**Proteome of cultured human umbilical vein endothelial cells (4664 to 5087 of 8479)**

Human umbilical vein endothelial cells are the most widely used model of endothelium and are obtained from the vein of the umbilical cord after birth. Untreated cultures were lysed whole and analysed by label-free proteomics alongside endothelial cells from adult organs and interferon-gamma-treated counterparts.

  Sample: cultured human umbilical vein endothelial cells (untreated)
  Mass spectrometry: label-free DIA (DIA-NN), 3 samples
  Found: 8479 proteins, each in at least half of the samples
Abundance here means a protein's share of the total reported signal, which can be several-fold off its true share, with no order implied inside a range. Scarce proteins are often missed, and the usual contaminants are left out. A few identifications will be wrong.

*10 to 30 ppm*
  ABCA8
  ABCB6
  ABCD1
  ACSF3
  ADAMTS7
  AHCTF1
  AKAP13
  ALG9
  ANGPTL4
  ANKRD13A
  AP4M1
  APOL2
  APTX
  ARHGAP24
  ARHGEF11
  ARIH2
  ARK2N
  ASAP1
  ATG101
  ATP8A1
  B3GALT6
  B3GLCT
  B3GNT2
  B4GAT1
  BAG4
  BECN1
  BMP6
  BPTF
  BRAT1
  BRI3BP
  BUD13
  C19orf25
  C1orf50
  CAMLG
  CAPN7
  CASKIN2
  CBX2
  CCDC137
  CCDC43
  CCDC88A
  CCM2L
  CDC26
  CDC42EP5
  CDKN1B
  CHCHD6
  CHKB
  CHMP7
  CHUK
  CKS1B
  CLCN3
  CMIP
  CMSS1
  CNTNAP3
  COX19
  CRIP1
  CRIPT
  CROCC
  CSNK1D/CSNK1E
  CTBS
  CTSF
  CXorf38
  DAPK1
  DCAF16
  DDR2
  DDX31
  DDX49
  DDX51
  DENND3
  DENND6A
  DHODH
  DHPS
  DLGAP5
  DNAAF10
  DNAJB12
  DNAJC21
  DNMT3A
  DNTTIP1
  DPAGT1
  DPH5
  DPY19L3
  DTNBP1
  E2F4
  EFNB2
  EHMT1
  EHMT2
  EIF2AK3
  ELL
  ELP5
  EMCN
  ERAL1
  ERCC5
  ETFDH
  EVI5
  EXD2
  EXT2
  F8A1
  FAM210A
  FAM89B
  FAM91A1
  FAR1
  FAR2
  FASTKD5
  FAT4
  FBXL8
  FBXO30
  FCF1
  FDX1
  FGD1
  FIBP
  FILIP1
  FN3K
  FRY
  FZD6
  GABPB1
  GALC
  GALK2
  GALNT4
  GATB
  GBP4
  GDAP2
  GDE1
  GDF3
  GEMIN2
  GEMIN7
  GIPC2
  GJA4
  GLIPR2
  GOLGA7
  GPATCH8
  GPCPD1
  GRAMD1A
  GRAP
  GSTZ1
  GXYLT1
  HDAC4
  HDAC6
  HSPB6
  IFI35
  IFRD2
  INO80E
  INPP5F
  INTS12
  INTS14
  INTS7
  IQSEC1
  IRF2BPL
  ITCH
  ITPKB
  KATNAL1
  KCTD10
  KIRREL1
  KLC2
  KLHL13
  LACTB2
  LAGE3
  LENG8
  LHFPL2
  LIMD1
  LRATD2
  LRIF1
  LRIG1
  LRP10
  LRRC8D
  LRWD1
  LTV1
  LYRM2
  LYRM7
  MACO1
  MAN1A2
  MAN1B1
  MANBA
  MAP3K11
  MAP4K2
  MAPKAPK2
  MAX
  MCC
  ME3
  MED11
  MED18
  MED23
  METTL3
  MEX3D
  MFGE8
  MGARP
  MIA2
  MIER1
  MLH1
  MPV17
  MRPL10
  MRPL30
  MRPS21
  MSANTD2
  MTFP1
  MTFR1L
  MTG1
  MTIF2
  MVK
  NAA16
  NAA30
  NADK2
  NAP1L5
  NAV1
  NAXD
  NBN
  NCS1
  NECTIN1
  NFATC2
  NFATC2IP
  NFKBIA
  NGDN
  NIF3L1
  NRBF2
  NSUN4
  NUB1
  OARD1
  ODR4
  OGFOD1
  ORC3
  OSBPL3
  OSBPL5
  OTUD4
  OXSM
  PARP14
  PCDH10
  PCDHGA12/PCDHGC3/PCDHGB4/…
  PCIF1
  PDE2A
  PDLIM2
  PDRG1
  PGAP6
  PKHD1L1
  PKP4
  PLAT
  PLCB1
  PNPLA2
  POLA1
  POLB
  POLR1B
  POLR1E
  POLR2K
  POLR3A
  POTEKP
  PPFIA1
  PPP1R16B
  PPP2R1B
  PPP2R2D
  PREX2
  PRKAB1
  PRKD3
  PRPF39
  PSMB9
  PSMG4
  PSTPIP2
  PTEN
  PTGR3
  PUM2
  PYGM
  QSOX1
  R3HCC1
  RAB23
  RAB3A
  RAB43
  RABGAP1L
  RABGEF1
  RAF1
  RANBP10
  RBM19
  RBMXL1
  RBPMS
  RCC1L
  RCOR1
  RDH14
  RECK
  RFLNB
  RFX1
  RHBDD2
  RIDA
  RIN3
  RNASEH2A
  RNF114
  RNF185
  RNF7
  ROBO4
  RPL22L1
  RPS19BP1
  RPS6KA5
  RREB1
  RRP7A
  RSF1
  SACS
  SBF2
  SBNO1
  SCARB1
  SCD5
  SCFD2
  SCRN2
  SCRN3
  SDHAF2
  SDHD
  SEC14L1
  SEC22A
  SELENOI
  SERINC3
  SESTD1
  SFRP1
  SFSWAP
  SGPL1
  SH2D3C
  SHKBP1
  SHTN1
  SIK3
  SIRT5
  SLC12A7
  SLC27A1
  SLC35E1
  SLC7A6
  SMAP2
  SMARCAD1
  SMARCD1
  SNAP47
  SNX8
  SOX18
  SPATS2L
  SPG7
  SPIN1
  SPOCK1
  SRFBP1
  SSH3
  SSNA1
  STEAP3
  STEEP1
  STK11
  STK38L
  STK4
  STX16
  SUGP1
  SVIP
  TAB1
  TAF9/TAF9B
  TAL1
  TAMALIN
  TAOK1
  TAP2
  TARBP2
  TBC1D23
  TBP
  TCP11L1
  TERF2
  THY1
  TIMP1
  TIMP3
  TJAP1
  TM7SF2
  TMCO3
  TMED8
  TMEM104
  TMEM120A
  TMEM128
  TMEM160
  TMEM161A
  TMEM181
  TMEM222
  TMEM230
  TMEM245
  TMEM50A
  TMEM63B
  TMF1
  TMUB1
  TNS2
  TOP2A
  TPBG
  TRAF2
  TRAF6
  TRAPPC13
  TRAPPC6B
  TRIM16
  TRIM24
  TRIM56
  TRIM65
  TRIO
  TRMT1L
  TRPT1
  TRUB1
  TSC22D1
  TSEN15
  TSR2
  TTC14
  TTC19
  TTC4
  TTC7B
  TUSC2
  TVP23B
  TWSG1
  TXNDC15
  TYK2
  UBR1
  UNC119B
  UPF3B
  UQCC2
  URB2
  USP11
  USP27X/USP22
  USP32
  USP40
  UTP25
  VASH1
  VPS37B
  VPS52
  VTI1A
  WAPL
  WDR45
  WDR46
  WDR54
  WDR55
  WDR91
  WIZ
  XPO6
  ZC3H13
  ZC3H7A
  ZFP91
  ZMYM3
  ZNF148
  ZNF740
  ZNHIT2